# Macaca mulatta ARHGDIA (Rho GDP-dissociation inhibitor 1)

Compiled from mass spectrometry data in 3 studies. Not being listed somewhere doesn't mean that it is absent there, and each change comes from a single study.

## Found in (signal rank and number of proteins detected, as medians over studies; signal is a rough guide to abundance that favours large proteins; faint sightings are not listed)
- hypothalamus [no. 320 of 6100 (1 study)]
- stomach [no. 340 of 6600 (1 study)]
- pancreas [no. 320 of 5300 (1 study)]
- superior temporal gyrus [no. 360 of 6000 (1 study)]
- entorhinal cortex [no. 160 of 1300 (1 study)]
- duodenum [no. 360 of 5900 (1 study)]
- spleen [no. 380 of 6400 (1 study)]
- frontal pole [no. 390 of 6000 (1 study)]
- uterus [no. 350 of 4800 (1 study)]
- fallopian tube [no. 450 of 6400 (1 study)]
- carotid artery [no. 420 of 4500 (1 study)]
- dorsolateral prefrontal cortex [no. 230 of 1100 (1 study)]
- pituitary gland [no. 730 of 7200 (1 study)]
- primary visual cortex [no. 310 of 1200 (1 study)]
- seminal plasma [no. 390 of 1600 (1 study)]
- lung [no. 810 of 6200 (1 study)]
- thymus [no. 880 of 6800 (1 study)]
- cecum [no. 1000 of 6500 (1 study)]
- hippocampus [no. 960 of 5800 (1 study)]
- ileocecum [no. 950 of 5300 (1 study)]
- thyroid gland [no. 940 of 5000 (1 study)]
- supramarginal gyrus [no. 1100 of 6200 (1 study)]
- liver [no. 1000 of 4900 (1 study)]
- kidney [no. 1300 of 5900 (1 study)]
- aortic arch [no. 1300 of 4800 (1 study)]
- skin of back [no. 1400 of 5300 (1 study)]
- adrenal gland [no. 1700 of 7100 (1 study)]
- facial skin [no. 1200 of 3400 (1 study)]
- skeletal muscle [no. 980 of 2000 (1 study)]
- heart [no. 1500 of 3300 (1 study)]